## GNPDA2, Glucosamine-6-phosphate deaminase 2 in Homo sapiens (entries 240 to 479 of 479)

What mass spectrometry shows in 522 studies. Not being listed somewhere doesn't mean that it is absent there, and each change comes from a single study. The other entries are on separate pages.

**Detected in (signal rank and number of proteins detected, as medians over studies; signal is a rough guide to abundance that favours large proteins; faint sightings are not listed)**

- NIH:OVCAR-3 cells: #3100 of 4900 (1 study)
- cardiac organoids: #3600 of 6600 (1 study)
- cerebral organoids: #3600 of 6500 (4 studies, 1300 to 3800)
- OKF6/TERT1 cells: #2900 of 4100 (1 study)
- HEK293 cells: #4100 of 8200 (9 studies, middle half 1700 to 4600)
- LGG275 astrocytoma cells: #3300 of 5300 (1 study)
- Merkel cell carcinoma xenograft tumor (Homo sapiens with Mus musculus): #4700 of 11000 (1 study)
- LPS141 cells: #3700 of 6600 (1 study)
- A431 cells: #4000 of 7900 (1 study)
- MEL202 R625G-DEG cells: #4000 of 7900 (1 study)
- HPNE cells: #3200 of 4900 (1 study)
- PANC-1 cells: #3800 of 7200 (4 studies, 2800 to 4400)
- HPAC cells: #3500 of 6100 (1 study)
- DU145 cells: #3600 of 6200 (2 studies, 3500 to 3600)
- A549 cells: #3900 of 7500 (14 studies, middle half 3700 to 4300)
- iPSC-derived cardiomyocytes: #3600 of 6400 (2 studies, 3600 to 3700)
- Jurkat cells: #3700 of 6700 (8 studies, middle half 2900 to 3900)
- T cells: #3000 of 4400 (1 study)
- fibroblasts: #3700 of 6800 (5 studies, 1700 to 5100)
- MIA PaCa-2 cells: #3800 of 7000 (3 studies, 2700 to 4600)
- renal proximal tubular epithelial cells: #3600 of 6400 (1 study)
- SNU-C5 cells (Homo sapiens with Escherichia coli): #4400 of 9100 (1 study)
- HT-29 cells: #4200 of 8600 (2 studies, 2400 to 6100)
- lymphoma cell lines: #4400 of 9100 (1 study)
- HBEC3-KT cells: #3100 of 4600 (1 study)
- endothelial cells: #3000 of 4300 (1 study)
- HFFF2 cells: #3800 of 6700 (1 study)
- aortic smooth muscle cells: #3300 of 5300 (1 study)
- tumor pericytes: #3400 of 5600 (1 study)
- fibroblasts (Homo sapiens with human cytomegalovirus): #3700 of 6600 (1 study)
- WM239A cells: #3900 of 7200 (1 study)
- cervical squamous cell carcinoma cells: #3700 of 6300 (1 study)
- T24 cells: #4100 of 7700 (2 studies, 3600 to 4600)
- kidney tubulointerstitium: #3800 of 6800 (1 study)
- skin tumor: #3700 of 6500 (1 study)
- dermal microvascular endothelial cells: #3800 of 6700 (2 studies)
- 143B cells: #3100 of 4500 (1 study)
- HepG2 cells: #4200 of 8200 (7 studies, 1000 to 5100)
- T47D cells: #3600 of 5700 (4 studies, 2100 to 4000)
- dermal lymphatic endothelial cells: #3200 of 4600 (1 study)
- heart left ventricle: #3900 of 6800 (2 studies, 2800 to 4900)
- Calu-3 cells (Homo sapiens with Severe acute respiratory syndrome coronavirus 2): #4100 of 7500 (2 studies, 3200 to 5000)
- SW480 cells: #4200 of 7900 (5 studies, 2100 to 4700)
- SNU-C5 cells: #4200 of 8000 (1 study)
- iPSC-derived astrocytes (Homo sapiens with JC polyomavirus): #4100 of 7600 (1 study)
- A549-ACE2 cells (Homo sapiens with Severe acute respiratory syndrome coronavirus 2): #3600 of 5700 (1 study)
- K562 cells: #4100 of 7500 (9 studies, middle half 3500 to 4600)
- OCI-Ly1 cells: #4200 of 7900 (1 study)
- iPSC-derived neuronal cells: #4200 of 7600 (1 study)
- MDA-MB-231 cells: #4100 of 7300 (8 studies, middle half 2900 to 4500)
- HEK293T cells: #4400 of 8300 (6 studies, 1100 to 5200)
- PSN1 cells: #4600 of 8900 (1 study)
- A549-ACE2 cells: #3600 of 5700 (1 study)
- patient-derived tumoroids: #3900 of 6600 (1 study)
- HFFF-TERT fibroblasts: #4000 of 6900 (2 studies, 3000 to 5000)
- DKFZ-BT40 cells: #3600 of 5600 (1 study)
- ARPE-19 cells: #3900 of 6600 (2 studies, 2200 to 5700)
- HaCaT cells (Homo sapiens with Human alphaherpesvirus 1): #3700 of 5800 (1 study)
- osteoblasts: #4100 of 7100 (1 study)
- head and neck squamous cell carcinoma tumor: #4700 of 9200 (1 study)
- kidney: #3900 of 6400 (1 study)
- SCaBER cells: #3600 of 5400 (1 study)
- SW620 cells: #4200 of 7300 (2 studies, 3800 to 4600)
- BT-474 cells: #4400 of 8000 (2 studies, 3000 to 5800)
- temporal cortex: #3600 of 5300 (1 study)
- CD4+CCR6- T cells: #3500 of 5000 (1 study)
- HFFF-TERT fibroblasts (Homo sapiens with Vaccinia virus): #4100 of 6900 (2 studies, 3300 to 5000)
- LS180 cells: #5200 of 11000 (1 study)
- T-ALL cells: #4300 of 7500 (1 study)
- MV4-11 cells: #4500 of 8100 (2 studies, 4000 to 4900)
- HaCaT cells: #4400 of 7700 (2 studies, 3700 to 5100)
- U251 cells: #3600 of 5200 (1 study)
- A549-hACE2 cells (Homo sapiens with Severe acute respiratory syndrome coronavirus 2): #4100 of 6700 (1 study)
- A549-hACE2 cells: #4100 of 6700 (1 study)
- Ramos cells: #4100 of 6700 (2 studies, 3800 to 4400)
- HAP1 cells: #4400 of 7600 (5 studies, 4000 to 4900)
- iPSC-derived neurons: #4400 of 7600 (2 studies)
- ovarian clear cell carcinoma cells: #4000 of 6100 (1 study)
- THP-1 cells: #4000 of 6200 (3 studies, 3500 to 4000)
- 1321N1 cells: #5300 of 11000 (1 study)
- VCaP cells: #4300 of 7100 (1 study)
- HCT-15 cells: #3800 of 5400 (1 study)
- RC-K8 cells: #4600 of 7800 (1 study)
- osteosarcoma cells: #4300 of 7100 (1 study)
- intestinal organoid monolayers (Homo sapiens with microbial community): #4100 of 6300 (1 study)
- neural progenitor cells: #3900 of 5700 (1 study)
- MCF7 and T47D cells: #4500 of 7400 (1 study)
- TIG-3 cells: #4200 of 6700 (1 study)
- induced neurons: #4600 of 7800 (2 studies, 3900 to 5300)
- foreskin fibroblasts: #4400 of 7200 (1 study)
- NALM-6 cells: #4700 of 8100 (1 study)
- telencephalic organoids: #4000 of 5900 (1 study)
- prostate cancer organoids: #4400 of 7100 (1 study)
- double-positive cells: #4000 of 5800 (1 study)
- DKFZ-BT66 cells: #4000 of 5700 (1 study)
- midbrain organoids: #4100 of 6300 (1 study)
- A-498 cells: #4500 of 7400 (1 study)
- medulloblastoma tumor: #4800 of 8300 (1 study)
- exocrine pancreas: #4300 of 6700 (1 study)
- MCF7 cells: #4500 of 7200 (5 studies, 3100 to 5200)
- Ewing sarcoma cells: #4500 of 7300 (1 study)
- leukemic stem/progenitor cells: #4700 of 7800 (1 study)
- mobilized peripheral blood CD34+ cells: #4900 of 8300 (1 study)
- cultured cancer cells: #4900 of 8300 (1 study)
- microglia: #4600 of 7200 (1 study)
- pancreatic cancer cells: #4500 of 7000 (2 studies, 3900 to 5200)
- iPSC-derived macrophages: #5200 of 9100 (1 study)
- Flp-In 293 cells: #4800 of 7700 (1 study)
- Huh7 cells: #4900 of 8200 (3 studies, 630 to 6800)
- OVCAR-8 cells: #4500 of 6600 (1 study)
- SNU-423 cells: #4500 of 6600 (1 study)
- HMC3 cells: #5000 of 8200 (1 study)
- giant cell tumor of bone cells: #4700 of 7000 (1 study)
- embryoid bodies: #5300 of 9000 (1 study)
- mesangial cells: #4700 of 6800 (1 study)
- HEK293 Flp-In cells: #5200 of 8400 (1 study)
- transplanted colon organoids: #4600 of 6700 (1 study)
- jejunal enteroids: #4700 of 6700 (1 study)
- lentoid bodies: #5400 of 8700 (1 study)
- liver metastasis: #4900 of 7000 (1 study)
- OV231 cells: #5000 of 7200 (1 study)
- U937 cells: #5100 of 7300 (1 study)
- SK-MEL-28 cells: #6200 of 11000 (1 study)
- LS1034 cells: #5300 of 7900 (1 study)
- SK-N-BE(2) cells: #5300 of 7600 (1 study)
- embryonic stem cells: #5900 of 9300 (2 studies, 5800 to 5900)
- KCNR cells: #5900 of 8700 (1 study)
- T-REx-293 cells: #6200 of 8900 (1 study)
- D283 Med cells: #6500 of 9600 (1 study)

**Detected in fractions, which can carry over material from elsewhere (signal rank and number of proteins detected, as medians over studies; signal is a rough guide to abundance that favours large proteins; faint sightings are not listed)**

- retina, RIPA buffer extract: #490 of 4600 (1 study)
- angular gyrus, sarkosyl-insoluble fraction: #530 of 4000 (1 study)
- MIA PaCa-2 cells, soluble fraction: #390 of 2000 (1 study)
- hippocampus, lysis buffer extract: #660 of 4300 (1 study)
- Brodmann area 39 cortex, sarkosyl-insoluble fraction: #360 of 1200 (1 study)
- IMR-90 cells, soluble fraction: #1100 of 7100 (1 study)
- SW480 cells, culture medium: #1100 of 5100 (1 study)
- retina, lysis buffer extract: #1100 of 4400 (1 study)
- engineered vascular tissue, soluble extract: #1500 of 8100 (1 study)
- fibroblasts, cytosol: #1400 of 6100 (1 study)
- fibroblasts, cytosol (Homo sapiens with Murine respirovirus): #1400 of 5900 (1 study)

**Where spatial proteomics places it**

- cytosol: U2OS cells, HEK293 cells, SGBS adipocytes, SGBS preadipocytes

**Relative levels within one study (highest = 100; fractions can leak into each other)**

- thyroid cancer cells 100, pleura cancer cell lines 97, kidney cancer cell lines 83, soft tissue cancer cell lines 75, down to stomach cancer cell lines 26
- MDA-MB-157 cells 100, HCC1419 cells 94, T47D cells 89, HCC38 cells 76, down to MCF7 cells 38
- foreskin fibroblasts 100, embryoid bodies 48, embryonic stem cells 34
- foreskin fibroblasts 100, embryonic stem cells 36, embryoid bodies 33
- SK-MEL-1 cells 100, A375 cells 56, G-361 cells 44, SK-MEL-3 cells 37, down to RPMI-7951 cells 33
- TALL-104 cells 100, COG-LL-394h cells 94, COG-LL-355h cells 93, NALL-1 cells 88, down to ALL-PO cells 17
- TT cells 100, COR-L24 cells 77, KYSE-270 cells 8, SU.86.86 cells 3
- HUVEC 100, iPSC-derived endothelial cells 73, induced pluripotent stem cells 7
- CAL-33 cells 100, SK-N-AS cells 58, Jurkat cells 39, HEK293T cells 16
- U2OS cells 100, RPE1 cells 97, HCT116 cells 77, HEK293T cells 24
- SNU-182 cells 100, HuH-6 cells 49, Hep3B cells 47, HuH-1 cells 42, down to PH5CH hepatocytes 20
- SK-MEL-2 cells 100, SK-MEL-147 cells 82, BLM cells 71, Jurkat cells 49, down to MCF7 cells 16
- Panc 10.05 cells 100, HPAC cells 52, PANC-1 cells 33, AsPC-1 cells 15, down to SW1990 cells 5
- SNU-182 cells 100, Huh-6 cells 49, Hep3B cells 47, HuH-1 cells 42, down to PH5CH cells 20
- fractions of neural stem cells: cytosol 100, whole 89, nucleus 30

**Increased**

- PTGES3 CRISPRi knockdown vs control sgRNA [human 22Rv1 prostate cancer cells expressing CRISPRi]: 1.6x (n=3)
- thalidomide-degrader-resistant vs parental [human A1847 ovarian cancer cells]: quantified only in Thal-resistant (n=4)
- SARS-CoV-2 infection (24 h) vs mock [human Calu-3 cells]: 1.7x (n=3)
- hESC-macrophage engraftment vs no macrophages, day 3 [engineered cardiac microtissues from human embryonic stem cell-derived cardiomyocytes and fibroblasts]: 1.6x (n=7)
- cortical organoids (IDMA medium) vs undifferentiated iPSCs [10-week cortical organoids differentiated from human induced pluripotent stem cells vs human induced pluripotent stem cells (UCLiOO017-A-1 line)]: quantified only in IDMA organoid (n=3)
- cortical organoids (BrainPhys medium) vs undifferentiated iPSCs [10-week cortical organoids differentiated from human induced pluripotent stem cells vs human induced pluripotent stem cells (UCLiOO017-A-1 line)]: quantified only in BrainPhys organoid (n=3)
- covalent PIN1 inhibitor CL41 vs DMSO [cultured human cells]: 1.6x (n=2)
- covalent PIN1 inhibitor CL71 vs DMSO [cultured human cells]: 1.4x (n=2)
- conversion into adipocyte-like cells vs non-converted fibroblasts [normal human dermal fibroblasts cultured in vitro]: 1.9x (n=6)
- 60 days of differentiation vs undifferentiated stem cells [human neocortex-derived neuroepithelial stem cell cultures]: 3.9x (n=3)
- 90 days of differentiation vs undifferentiated stem cells [human neocortex-derived neuroepithelial stem cell cultures]: 6.3x (n=3)
- 120 days of differentiation vs undifferentiated stem cells [human neocortex-derived neuroepithelial stem cell cultures]: 2.1x (n=2)
- embryoid body differentiation vs undifferentiated stem cells [embryoid bodies differentiated from human H9 embryonic stem cells vs human H9 embryonic stem cells]: 1.3x (n=3)
- YRDC knockdown vs control knockdown, both in high threonine medium [human GSC456 glioblastoma stem cells]: 1.4x (n=4)
- PHD2 and GSTP1 double knockout vs control [human HT29 colorectal cancer cells]: 1.5x (n=3)
- Inflachromene (5 days) vs untreated [proliferative early-passage human IMR90 lung fibroblasts]: 1.7x (n=3)
- Ngn2-induced neurons (18 days) vs hiPSCs [human hiPSC-derived Ngn2-induced neurons vs human hiPSCs]: 5.3x (n=2)
- day 1 vs day 0 of neuronal differentiation [H9 human embryonic stem cells differentiating into induced neurons by NGN2 induction]: 1.5x (n=2)
- day 2 vs day 0 of neuronal differentiation [H9 human embryonic stem cells differentiating into induced neurons by NGN2 induction]: 1.7x (n=2)
- day 4 vs day 0 of neuronal differentiation [H9 human embryonic stem cells differentiating into induced neurons by NGN2 induction]: 2.6x (n=2)
- day 6 vs day 0 of neuronal differentiation [H9 human embryonic stem cells differentiating into induced neurons by NGN2 induction]: 2.9x (n=2); this study has 3 more such comparisons
- day 7 of neuronal induction vs undifferentiated iPSCs [human iPSC-derived cells carrying doxycycline-inducible NGN2, cultured feeder-free]: 2.6x (n=3)
- day 14 of neuronal induction vs undifferentiated iPSCs [human iPSC-derived cells carrying doxycycline-inducible NGN2, cultured feeder-free]: 2.3x (n=3)
- day 60 vs day 5 of maturation, wild type [human iPSC-derived cardiomyocytes]: 4.8x (n=3)
- day 60 vs day 5 of maturation, cTnC D65A mutant [human iPSC-derived cardiomyocytes]: 7.5x (n=3)
- iPSC-derived endothelial cells (day 21) vs undifferentiated iPSCs [human iPSC-derived endothelial cells vs human induced pluripotent stem cells]: 9.3x (n=3)
- day 17 of differentiation vs day 0 [human induced pluripotent stem cells differentiated into keratinocytes in culture]: 2.9x (n=5)
- chronic BRAF-inhibitor resistant vs parental, both DMSO-treated [human K029A melanoma cells]: 2.9x (n=3)
- TGF-β1 (10 days) vs untreated [human MCF10A cells]: 1.3x (n=2)
- palbociclib (7 days) vs DMSO, in serum-containing medium [human MDA-MB-231 breast cancer cells]: 1.8x (n=2)
- palbociclib (7 days) vs DMSO, serum-free medium for the last 24 h [human MDA-MB-231 breast cancer cells]: 1.8x (n=3)
- radioresistant vs parental (radiosensitive) [human MDA-MB-231 triple-negative breast cancer cells]: 1.6x (n=3)
- day 120 vs day 40 in hSYN1::dTomato+ neurons [hSYN1::dTomato-positive cells FACS-sorted from telencephalic organoids grown from human H9 dual reporter stem cells]: 1.6x (n=3)
- JWJ-01-306 (5 days) vs DMSO [human pancreatic ductal adenocarcinoma cells]: 1.6x (n=3)
- day 59 duct-like organoids vs day 13 pancreatic progenitors [pancreatic cells differentiated in vitro from human embryonic stem cell line HUES8]: 2.1x (n=3)
- ZNF217 knockout vs wild type [human RC-K8 lymphoma cell clones]: 1.6x (n=4)
- day 8 vs day 0 of neuronal induction, 2D culture [human ReNcell neural stem cells differentiated into neurons]: 1.4x (n=2)
- day 18 vs day 0 of neuronal induction, 2D culture [human ReNcell neural stem cells differentiated into neurons]: 2.2x (n=2)
- differentiation for 10 days vs undifferentiated, wild type [human SH-SY5Y neuroblastoma cells]: 1.8x (n=3)
- 2 days after wounding vs 1 day after wounding [full-thickness skin biopsies from leg wounds of healthy older adults]: 1.4x (n=14)
- abrocitinib 4 weeks vs before treatment, lesional skin [skin tape strips from adults with moderate-to-severe atopic dermatitis, abrocitinib arm]: 2.5x (n=11)
- early-onset Alzheimer's disease vs age-matched cognitively unimpaired younger controls [post-mortem middle temporal lobe grey matter from human donors]: 2x (n=11)
- PMA-differentiated M0 macrophages vs undifferentiated THP-1 monocytes [PMA-differentiated human THP-1 macrophages vs human THP-1 cells]: 1.5x (n=3)
- 2% DMSO vs N2B27 medium without DMSO [human naive pluripotent stem cells differentiated in 2D culture toward trophectoderm]: 1.9x
- temozolomide for 13 days vs untreated [human U251 glioblastoma cells under continuous temozolomide treatment]: 1.6x (n=5)

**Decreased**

- 22Rv1 prostate cancer cells vs benign RWPE-1 cells, both in MEM [human 22Rv1 prostate cancer cells vs human RWPE-1 benign prostate epithelial cells]: 1.7x (n=3)
- ITM2B knockdown vs control [migrasomes purified from human 786-O renal carcinoma cells]: 1.7x (n=3)
- gemcitabine (20 nM, 24 h) vs untreated [human A375 melanoma cells]: 1.6x (n=3)
- TGS1 knockdown vs control shRNA [human acute myeloid leukaemia cells]: 2.1x (n=3)
- HIV-1 and SARS-CoV-2 co-infection vs mock [primary human brain astrocytes cultured from healthy cortical tissue]: 1.6x (n=3)
- EBV infection (4 days) vs uninfected [primary B cells isolated from human peripheral blood and cultured]: 2.5x (n=3)
- EBV infection (7 days) vs uninfected [primary B cells isolated from human peripheral blood and cultured]: 2.7x (n=3)
- EBV infection (14 days) vs uninfected [primary B cells isolated from human peripheral blood and cultured]: 2.4x (n=3)
- EBV infection (28 days) vs uninfected [primary B cells isolated from human peripheral blood and cultured]: 2.3x (n=3)
- adipogenic differentiation (14 days) vs undifferentiated [human bone marrow-derived mesenchymal stromal cells expanded in culture]: 4.3x (n=5)
- invasive carcinoma vs FOXJ1-negative epithelium [laser-microdissected epithelial cells from human fallopian tube lesions and high-grade serous carcinoma]: 1.6x (n=6)
- MG132 (from 2 h after infection) vs no MG132, in vaccinia virus infection at 12 h [human HFFF-TERT fibroblasts]: 1.4x (n=3)
- iPSC 201B7 vs parental dermal fibroblasts [human induced pluripotent stem cells 201B7 vs human dermal fibroblasts HDF1388 in culture]: 12x (n=3)
- aneurysm tissue without thrombus vs control aorta [infrarenal abdominal aorta tissue from human adults]: 2.1x (n=5)
- day 7 of differentiation vs day 0 iPSCs [human Ff-I01 iPSCs differentiated into hepatocyte-like cells in 2D culture]: 2.2x (n=3)
- day 9 of differentiation vs day 0 iPSCs [human Ff-I01 iPSCs differentiated into hepatocyte-like cells in 2D culture]: 1.5x (n=3)
- day 11 of differentiation vs day 0 iPSCs [human Ff-I01 iPSCs differentiated into hepatocyte-like cells in 2D culture]: 1.7x (n=3)
- day 17 of differentiation vs day 0 iPSCs [human Ff-I01 iPSCs differentiated into hepatocyte-like cells in 2D culture]: 3.6x (n=2)
- day 10 vs day 1 of differentiation, without IGF1 [primary human myotubes differentiated in culture from skeletal muscle myoblasts in serum-free medium]: 1.5x (n=4)
- 500 nM brequinar (7 days) vs DMSO [human PaTu-8902 pancreatic cancer cells]: 1.3x (n=3)
- differentiated vs undifferentiated, wild type [human SH-SY5Y neuroblastoma cells]: quantified only in Undiff WT (n=3)

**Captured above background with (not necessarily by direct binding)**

- StcE E447D pull-down vs unenriched lysate [StcE E447D mucin pull-downs from human Capan-2 pancreatic cancer cell lysate vs human Capan-2 pancreatic cancer cell lysate]: 33x (n=3)

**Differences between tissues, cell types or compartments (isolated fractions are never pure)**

- primary adipocytes vs stromal vascular fraction [Homo sapiens]: 1.6x higher (n=7)
- density fraction 4 (endo-lysosomal-enriched EVs) vs fraction 1 (plasma membrane-enriched EVs) [extracellular vesicles isolated by density gradient from postmortem brain tissue of individuals with Alzheimer's disease]: 2.8x lower (n=8)
- nucleus vs cytosol, resting cells [Homo sapiens CD4+ T cells]: 5x lower (n=3)
- membrane/organelle fraction vs cytosol, resting cells [Homo sapiens CD4+ T cells]: 3.4x lower (n=3)
- isolated cerebral vessels vs bulk cortical tissue [cortical brain tissue of healthy adult humans]: 2.8x lower (n=4)
- exomeres vs extracellular vesicle pellet, 2D culture [conditioned medium of human DiFi colorectal cancer cells]: quantified only in Exomere 2D (n=3)
- exomeres vs extracellular vesicle pellet, 3D culture [conditioned medium of human DiFi colorectal cancer cells]: quantified only in Exomere 3D (n=3)
- supermeres vs extracellular vesicle pellet, 3D culture [conditioned medium of human DiFi colorectal cancer cells]: quantified only in Supermere 3D (n=3)
- foreskin fibroblasts vs H9 embryonic stem cells [Homo sapiens]: 2.7x higher (n=3)
- foreskin fibroblasts vs HS980 embryonic stem cells [Homo sapiens]: 2.8x higher (n=3)
- HUVECs vs iPSCs [Homo sapiens]: 13x higher (n=3)
- nucleus vs whole cell input [human neural stem cells]: 2.9x lower (n=4)
- nucleus vs cytosol [human neural stem cells]: 3.3x lower (n=4)
- ductal organoids vs exocrine tissue [Homo sapiens]: 3.6x higher (n=2)
- islets vs exocrine tissue, non-pregnant [Homo sapiens]: 1.9x higher (n=6)
- RKO cells vs iPSCs [Homo sapiens]: 6.1x higher (n=3)
- fibroblast-like synoviocytes vs mesenchymal stromal cells [Homo sapiens]: 1.7x higher (n=5)